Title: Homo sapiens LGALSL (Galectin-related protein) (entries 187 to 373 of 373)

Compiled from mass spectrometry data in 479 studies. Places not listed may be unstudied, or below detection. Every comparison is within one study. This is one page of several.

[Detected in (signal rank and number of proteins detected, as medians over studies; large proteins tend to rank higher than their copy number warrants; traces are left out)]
• MDA-MB-231 cells  #4000 of 7000 (4 studies, 2600 to 5400)
• ovarian tumor  #4200 of 7700 (2 studies, 3500 to 4800)
• A549-ACE2 cells (Homo sapiens with Severe acute respiratory syndrome coronavirus 2)  #3500 of 5400 (2 studies)
• SK-N-BE(2) cells  #3900 of 6600 (2 studies, 3500 to 4200)
• AsPC-1 cells  #3500 of 5300 (2 studies, 2800 to 4200)
• lung tumor  #3900 of 6800 (2 studies, 3400 to 4500)
• A549 cells (Homo sapiens with Influenza A virus)  #4100 of 7300 (2 studies, 3800 to 4400)
• HUVEC-CS cells  #3700 of 5900 (1 study)
• SKOV3-IP1 cells  #3800 of 6300 (1 study)
• LGG275 astrocytoma cells  #3500 of 5300 (1 study)
• 1321N1 cells  #5000 of 11000 (1 study)
• induced pluripotent stem cells  #4300 of 7900 (10 studies, middle half 3300 to 4700)
• NCI-H2030 cells  #3600 of 5600 (2 studies, 3100 to 4200)
• embryoid bodies  #4700 of 9500 (1 study)
• colon  #3700 of 5800 (2 studies, 2600 to 4800)
• A549-ACE2 cells (Homo sapiens with Severe acute respiratory syndrome-related coronavirus)  #3700 of 5700 (1 study)
• Jurkat cells  #4200 of 7500 (7 studies, 3400 to 5100)
• DU145 cells  #3800 of 6200 (2 studies, 3600 to 4100)
• A549 cells  #4200 of 7400 (13 studies, middle half 3500 to 4600)
• MelJuSo cells  #4000 of 6700 (1 study)
• cancer cell lines  #4100 of 6900 (2 studies, 4000 to 4200)
• A549 cells (Homo sapiens with Influenza B virus)  #3600 of 5300 (1 study)
• MCF10A cells  #4300 of 7400 (3 studies, 3800 to 5000)
• cultured adipocytes  #3800 of 6000 (1 study)
• MCF7 and T47D cells  #4300 of 7400 (1 study)
• SNU-C5 cells (Homo sapiens with Escherichia coli)  #4700 of 9100 (1 study)
• SNU-C5 cells  #4400 of 8000 (1 study)
• Flp-In 293 cells  #4300 of 7700 (1 study)
• granulosa cells  #3800 of 5700 (1 study)
• SK-MEL-28 cells  #5200 of 11000 (1 study)
• brain organoids (Homo sapiens with Oropouche virus)  #3700 of 5200 (1 study)
• LX-2 cells  #4300 of 7300 (2 studies, 3800 to 4900)
• HMC3 cells  #4600 of 8200 (1 study)
• Panc 10.05 cells  #3800 of 5500 (1 study)
• colon goblet cells  #4200 of 6800 (1 study)
• LNCaP AI cells  #4200 of 6700 (1 study)
• A2780 cells  #4500 of 7600 (2 studies, 4100 to 4900)
• HL-60 cells  #3900 of 5700 (1 study)
• stem cell-derived cerebral organoids  #3900 of 5600 (1 study)
• peripheral blood leukemia cells  #4000 of 5800 (1 study)
• iPSC-derived neural cells  #4800 of 8300 (1 study)
• A549 cells (Homo sapiens with Simian adenovirus Y25 with Severe acute respiratory syndrome coronavirus 2)  #4300 of 6400 (1 study)
• iPSC-derived cardiomyocytes  #4300 of 6500 (3 studies, 3600 to 5600)
• MIA PaCa-2 cells  #4600 of 7400 (2 studies, 4100 to 5100)
• melanoma  #4200 of 6100 (2 studies, 3300 to 5100)
• HT-29 cells  #5200 of 9100 (3 studies, 4500 to 5500)
• Merkel cell carcinoma xenograft tumor (Homo sapiens with Mus musculus)  #5700 of 11000 (1 study)
• T24 cells  #4900 of 7700 (2 studies, 4000 to 5700)
• glioblastoma cells  #4700 of 7200 (3 studies, 4200 to 5000)
• MEL202 R625G-DEG cells  #4900 of 7900 (1 study)
• kidney tubulointerstitium  #4600 of 6800 (1 study)
• EBC-1 cells  #4700 of 7100 (1 study)
• Calu-3 cells (Homo sapiens with Severe acute respiratory syndrome coronavirus 2)  #4900 of 7400 (4 studies, 2400 to 5000)
• gastric cancer cell lines  #4900 of 7500 (1 study)
• HFFF-TERT fibroblasts (Homo sapiens with Human betaherpesvirus 5)  #5000 of 7800 (1 study)
• pancreatic islets  #4800 of 6900 (1 study)
• colon organoids  #5000 of 7500 (1 study)
• NCI-H929 cells  #5400 of 8500 (1 study)
• A-498 cells  #5100 of 7400 (1 study)
• LPS141 cells  #5400 of 8200 (1 study)
• A375 cells  #5500 of 8100 (3 studies, 3700 to 5900)
• hTERT RPE-1 cells  #5400 of 7800 (2 studies, 4900 to 5900)
• RC-K8 cells  #5500 of 7800 (1 study)
• TT cells  #5600 of 8100 (1 study)
• PSN1 cells  #6000 of 8900 (1 study)
• JJN-3 cells  #5900 of 8400 (1 study)
• foreskin fibroblasts  #6100 of 9000 (1 study)

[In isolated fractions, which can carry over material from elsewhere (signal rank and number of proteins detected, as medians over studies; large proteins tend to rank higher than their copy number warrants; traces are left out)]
• retina, extracellular vesicles  #180 of 1300 (1 study)
• blood plasma, depleted of abundant proteins  #250 of 2200 (3 studies, 80 to 640)
• platelets, secretome  #230 of 1900 (1 study)
• platelets, extracellular vesicles  #200 of 810 (1 study)
• prefrontal cortex, extracellular vesicles  #220 of 820 (1 study)
• blood plasma, extracellular vesicles  #260 of 1100 (2 studies, 130 to 390)
• retina, RIPA buffer extract  #700 of 4600 (1 study)
• retina, lysis buffer extract  #970 of 4400 (1 study)
• colorectal cancer organoids, culture medium  #980 of 3700 (1 study)
• LS1034 cells, culture medium  #1300 of 5700 (1 study)
• engineered vascular tissue, ECM-enriched extract (guanidine)  #1600 of 7800 (1 study)
• engineered vascular tissue, soluble extract  #2000 of 8100 (1 study)

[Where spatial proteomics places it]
• cytosol  U2OS cells, Flp-In 293 cells, HEK293 cells, CFBE41o- cells, A549 cells

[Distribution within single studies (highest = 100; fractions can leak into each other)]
• prostate cancer cell lines 100, autonomic ganglia cancer cell lines 96, stomach cancer cell lines 86, liver cancer cell lines 68, down to thyroid cancer cells 24
• HCC1143 cells 100, BT-20 cells 73, MDA-MB-157 cells 70, HCC1419 cells 66, down to MCF7 cells 43
• HCC1599 cells 100, SUM185PE cells 84, HCC2157 cells 76, HCC1937 cells 66, down to MDA-MB-231 cells 43
• embryoid bodies 100, embryonic stem cells 80, foreskin fibroblasts 54
• embryoid bodies 100, embryonic stem cells 65, foreskin fibroblasts 42
• A3 cells 100, MOLT-3 cells 80, Jurkat cells 79, COG-LL-356h cells 69, down to HPB-ALL cells 23
• COR-L24 cells 100, TT cells 38, KYSE-270 cells 19, SU.86.86 cells 18
• HEK293T cells 100, CAL-33 cells 99, SK-N-AS cells 37, Jurkat cells 34
• Huh7 cells 100, HuH-6 cells 89, HuH-1 cells 68, PLC/PRF/5 cells 68, down to PH5CH hepatocytes 22
• Huh7 cells 100, Huh-6 cells 89, HuH-1 cells 68, PLC/PRF/5 cells 68, down to PH5CH cells 22
• fractions of neural stem cells: cytosol 100, whole 74, nucleus 28

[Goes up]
• vemurafenib (24 h) vs untreated [human A375 melanoma cells]: 1.9× (n=3)
• adrenocortical tumour vs normal adrenal tissue [adrenal gland tissue from children]: 1.5× (n=32)
• activated platelet-rich plasma vs platelet-poor plasma [blood plasma fractions of elderly patients after depletion of abundant proteins]: 6.1× (n=32)
• COVID-19 patients vs healthy controls [high-abundance-protein-depleted serum from adult humans]: 1.4× (n=7)
• DZNep vs vehicle, mock-infected [primary normal human bronchial epithelial cells (NHBE) grown in culture]: 1.7× (n=6)
• SARS-CoV-2 infection (24 h) vs mock [human Calu-3 cells]: 1.4× (n=3)
• day 120 vs day 0 of differentiation [human cerebral organoids derived from stem cells]: 1.5× (n=4)
• subarachnoid hemorrhage vs control [cerebrospinal fluid from human patients]: 2.4× (n=4)
• 3 µM Compound X (18 h) vs DMSO vehicle [primary human intrahepatic cholangiocytes grown in culture]: 2.1× (n=3)
• cortical organoids (IDMA medium) vs undifferentiated iPSCs [10-week cortical organoids differentiated from human induced pluripotent stem cells vs human induced pluripotent stem cells (UCLiOO017-A-1 line)]: 6.3× (n=3)
• cortical organoids (BrainPhys medium) vs undifferentiated iPSCs [10-week cortical organoids differentiated from human induced pluripotent stem cells vs human induced pluripotent stem cells (UCLiOO017-A-1 line)]: 3.1× (n=3)
• embryoid body differentiation vs undifferentiated stem cells [embryoid bodies differentiated from human HS980 embryonic stem cells vs human HS980 embryonic stem cells]: 1.5× (n=3)
• gefitinib-resistant HCC827/GR vs parental HCC827 [human HCC827 lung adenocarcinoma cells]: 2.7× (n=3)
• non-peripartum cardiomyopathy vs healthy donors [left ventricular myocardium of adult women]: 1.5× (n=4)
• MLN4924 vs DMSO in complete medium [human HEK293T cells]: 1.5× (n=4)
• venetoclax-azacitidine resistant subline vs parental [human HL-60 acute myeloid leukemia cells]: 1.9× (n=4)
• DMAG-17 (3 days) vs untreated [proliferative early-passage human IMR90 lung fibroblasts]: 2× (n=3)
• serum starvation (0.01% FBS, 1 day) vs complete medium [proliferative early-passage human IMR90 lung fibroblasts]: 1.8× (n=3)
• day 15 vs day 9 of differentiation [human iPSC-derived NGN2-induced glial-free excitatory neurons (igNeurons) differentiated from iPSCs]: 2.5× (n=3)
• day 40 neurons vs undifferentiated iPSCs [human iPSC-derived NGN2-induced glial-free excitatory neurons (igNeurons) differentiated from iPSCs]: 4.5× (n=3)
• day 7 of neuronal induction vs undifferentiated iPSCs [human iPSC-derived cells carrying doxycycline-inducible NGN2, cultured feeder-free]: 1.6× (n=3)
• day 14 of neuronal induction vs undifferentiated iPSCs [human iPSC-derived cells carrying doxycycline-inducible NGN2, cultured feeder-free]: 2.8× (n=3)
• iPSC 201B7 vs parental dermal fibroblasts [human induced pluripotent stem cells 201B7 vs human dermal fibroblasts HDF1388 in culture]: 13× (n=3)
• day 14 of neuronal differentiation vs undifferentiated iPSCs [human KOLF2.1J iPSCs differentiated into neurons in culture]: 1.8× (n=5)
• day 21 of neuronal differentiation vs undifferentiated iPSCs [human KOLF2.1J iPSCs differentiated into neurons in culture]: 2.2× (n=5)
• day 28 of neuronal differentiation vs undifferentiated iPSCs [human KOLF2.1J iPSCs differentiated into neurons in culture]: 2.5× (n=5)
• apical-out suspension culture vs Matrigel culture, both in differentiation medium for 6 days [human jejunal enteroids derived from adult stem cells]: 3× (n=4)
• 10 nM R1881 vs ethanol vehicle [human LNCaP cells grown in charcoal-stripped serum medium]: 1.5× (n=3)
• day 15 of differentiation vs day 0, wild type [human LUHMES cells differentiated towards neurons in culture]: 6.5× (n=3)
• palbociclib (7 days) vs DMSO, in serum-containing medium [human MDA-MB-231 breast cancer cells]: 1.6× (n=2)
• palbociclib (7 days) vs DMSO, serum-free medium for the last 24 h [human MDA-MB-231 breast cancer cells]: 1.8× (n=3)
• EZH2 inhibitor vs DMSO [human OCI-Ly18 diffuse large B cell lymphoma cells]: 1.6× (n=4)
• DOT1L inhibitor plus EZH2 inhibitor vs DMSO [human OCI-Ly18 diffuse large B cell lymphoma cells]: 2.1× (n=4)
• RMC-7977 (168 h) vs DMSO [human PANC-1 pancreatic cancer cells]: 1.5× (n=3)
• JNJ-64619178 plus indisulam (96 h) vs DMSO [human PSN1 pancreatic cancer cells]: 1.7× (n=8)
• palbociclib 6 days vs 2 days [human RPE1 cells arrested in G1 with palbociclib]: 1.5× (n=3)
• FT671 vs DMSO, undifferentiated [human SH-SY5Y neuroblastoma cells]: 1.7× (n=3)
• day 60 vs day 40 [intact dorsal forebrain-enriched telencephalic organoids grown from human H9 embryonic stem cells]: 1.3× (n=3)
• early-onset Alzheimer's disease vs age-matched cognitively unimpaired younger controls [post-mortem middle temporal lobe grey matter from human donors]: 1.7× (n=11)
• CPSF6 knockdown vs non-silencing control, both at 37 °C [human U-2 OS osteosarcoma cells]: 1.8× (n=4)
• 32 °C vs 37 °C in non-silencing control cells [human U-2 OS osteosarcoma cells]: 1.6× (n=4)
• reconditioning with whole blood vs decellularized [tissue-engineered human veins]: 1.7× (n=15)

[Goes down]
• neoplastic parenchyma vs histologically healthy acinar parenchyma [microdissected parenchymal regions of pancreas from pancreatic ductal adenocarcinoma patients]: 2.3× (n=9)
• 5 µM FRB44 vs untreated [patient-derived GNS166 glioma stem cells cultured as adherent neural stem cell cultures]: 1.7× (n=4)
• IFNγ vs untreated [human HAP1 wild-type cells]: 1.6× (n=3)
• replicative senescent vs proliferative, both ATP-supplemented [NP-40-soluble fraction of human IMR90 lung fibroblasts]: 2× (n=4)
• Inflachromene (5 days) vs untreated [proliferative early-passage human IMR90 lung fibroblasts]: 2.3× (n=3)
• replicative senescence vs proliferative, both treated with 8 uM Bortezomib for 4 h [human IMR90 lung fibroblasts]: 2.4× (n=4)
• day 6 vs day 0 of neuronal differentiation [H9 human embryonic stem cells differentiating into induced neurons by NGN2 induction]: 1.3× (n=2)
• day 8 vs day 0 of neuronal differentiation [H9 human embryonic stem cells differentiating into induced neurons by NGN2 induction]: 1.5× (n=2)
• day 10 vs day 0 of neuronal differentiation [H9 human embryonic stem cells differentiating into induced neurons by NGN2 induction]: 1.7× (n=2)
• day 12 vs day 0 of neuronal differentiation [H9 human embryonic stem cells differentiating into induced neurons by NGN2 induction]: 2× (n=2)
• lesional psoriasis skin vs healthy control skin [laser-microdissected inner epidermis (excluding stratum corneum) of human skin biopsies]: 2.1× (n=8)
• day 60 vs day 5 of maturation, wild type [human iPSC-derived cardiomyocytes]: 3.9× (n=3)
• day 60 vs day 5 of maturation, cTnC D65A mutant [human iPSC-derived cardiomyocytes]: 2.2× (n=3)
• day 3 of neuronal differentiation vs undifferentiated iPSCs [human KOLF2.1J iPSCs differentiated into neurons in culture]: 2.4× (n=5)
• day 1 vs day 0 of doxycycline-induced NGN3 differentiation [human NGN3-inducible iPSC-derived neurons (NGN3m line) differentiated in culture]: quantified only in Day 0 (n=3)
• day 3 vs day 0 of doxycycline-induced NGN3 differentiation [human NGN3-inducible iPSC-derived neurons (NGN3m line) differentiated in culture]: quantified only in Day 0 (n=3)
• day 5 vs day 0 of doxycycline-induced NGN3 differentiation [human NGN3-inducible iPSC-derived neurons (NGN3m line) differentiated in culture]: quantified only in Day 0 (n=3)
• day 7 of differentiation vs day 0 iPSCs [human Ff-I01 iPSCs differentiated into hepatocyte-like cells in 2D culture]: 1.9× (n=3)
• day 9 of differentiation vs day 0 iPSCs [human Ff-I01 iPSCs differentiated into hepatocyte-like cells in 2D culture]: 1.8× (n=3)
• day 11 of differentiation vs day 0 iPSCs [human Ff-I01 iPSCs differentiated into hepatocyte-like cells in 2D culture]: 2.1× (n=3)
• day 13 of differentiation vs day 0 iPSCs [human Ff-I01 iPSCs differentiated into hepatocyte-like cells in 2D culture]: 1.9× (n=3)
• chronic BRAF-inhibitor resistant vs parental, both DMSO-treated [human K029A melanoma cells]: 3.9× (n=3)
• lung tumor vs normal tumor-adjacent tissue [lung tissue of non-small cell lung cancer patients]: 1.7× (n=25)
• tamoxifen-resistant (TAMR) vs parental, both serum-starved and unstimulated [human MCF7 breast cancer cells]: 1.9× (n=3)
• tamoxifen-resistant (TAMR) cells with 4-hydroxytamoxifen vs parental cells in normal medium [human MCF7 breast cancer cells]: 1.9× (n=3)
• palbociclib (7 days) vs DMSO [serum-free culture medium of human MDA-MB-231 breast cancer cells]: 1.4× (n=3)
• day 3 vs day 0 of neuronal induction, 3D culture [human ReNcell neural stem cells differentiated into neurons]: 1.5× (n=2)
• day 18 vs day 0 of neuronal induction, 3D culture [human ReNcell neural stem cells differentiated into neurons]: 1.6× (n=2)
• 2 days after wounding vs 1 day after wounding [full-thickness skin biopsies from leg wounds of healthy older adults]: 1.3× (n=14)
• SW620 vs SW480 cells [human SW620 colorectal adenocarcinoma cells vs human SW480 colorectal adenocarcinoma cells]: 1.6× (n=3)
• temozolomide for 6 days vs untreated [human U251 glioblastoma cells under continuous temozolomide treatment]: 2.3× (n=5)

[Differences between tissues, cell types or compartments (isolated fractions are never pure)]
• extracellular vesicles vs neat plasma [Homo sapiens blood plasma]: 2.1× lower (n=2, technical repeats)
• density fraction 4 (endo-lysosomal-enriched EVs) vs fraction 1 (plasma membrane-enriched EVs) [extracellular vesicles isolated by density gradient from postmortem brain tissue of individuals with Alzheimer's disease]: 1.9× lower (n=8)
• density fraction 7 (mitochondria-enriched EVs) vs fraction 4 (endo-lysosomal-enriched EVs) [extracellular vesicles isolated by density gradient from postmortem brain tissue of individuals with Alzheimer's disease]: 2.1× lower (n=8)
• density fraction 8 vs fraction 1 [extracellular vesicles isolated by density gradient from postmortem brain tissue of individuals with Alzheimer's disease]: 7.9× lower (n=5)
• isolated cerebral vessels vs bulk cortical tissue [cortical brain tissue of healthy adult humans]: 8× lower (n=4)
• cultured fibroblasts vs cultured keratinocytes [Homo sapiens]: quantified only in keratinocytes (n=5)
• foreskin fibroblasts vs HS980 embryonic stem cells [Homo sapiens]: 1.5× lower (n=3)
• HepG2 cells vs PH5CH hepatocytes [Homo sapiens]: 2.7× higher (n=3)
• nucleus vs whole cell input [human neural stem cells]: 2.6× lower (n=4)
• nucleus vs cytosol [human neural stem cells]: 3.4× lower (n=4)
• hSYN1::dTomato+ neurons vs SOX2::EGFP+ progenitors at day 40 [Homo sapiens]: 1.4× higher (n=3)
• hSYN1::dTomato+ neurons vs SOX2::EGFP+ progenitors at day 60 [Homo sapiens]: 1.7× higher (n=3)
• hSYN1::dTomato+ neurons vs SOX2::EGFP+ progenitors at day 90 [Homo sapiens]: 1.5× higher (n=3)
• hSYN1::dTomato+ neurons vs SOX2::EGFP+ progenitors at day 120 [Homo sapiens]: 1.6× higher (n=3)

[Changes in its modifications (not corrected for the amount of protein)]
• S22 phosphorylation (Q3ZCW2): CRP-XL (10 µg/ml, 5 min) vs resting [washed blood platelets from healthy adult volunteers]: 4.4× higher (n=5)
• S25 phosphorylation (Q3ZCW2): CRP-XL (10 µg/ml, 5 min) vs resting [washed blood platelets from healthy adult volunteers]: 1.6× higher (n=5)
• S25 phosphorylation (Q3ZCW2): 10% serum (10 min) vs untreated [human BT-474 cells]: 1.8× higher (n=4)
• S25 phosphorylation (Q3ZCW2): 10% serum (10 min) vs untreated [human cardiac myocytes (HCM) in culture]: 4.6× higher (n=4)
• S25 phosphorylation (Q3ZCW2): 10% serum (10 min) vs untreated [human HaCaT cells]: 1.8× higher (n=4)
• S25 phosphorylation (Q3ZCW2): Salmonella infection (30 min) vs uninfected [human HCT116 cells]: 3.2× higher (n=3)
• S25 phosphorylation (Q3ZCW2): Salmonella infection (2 h) vs uninfected [human HCT116 cells]: 2× higher (n=3)
• S25 phosphorylation (Q3ZCW2): 10% serum (10 min) vs untreated [human ML-1 cells]: 16× higher (n=4)
• S4 phosphorylation (Q3ZCW2): 10% serum (10 min) vs untreated [human DLD-1 cells]: 3.6× higher (n=4)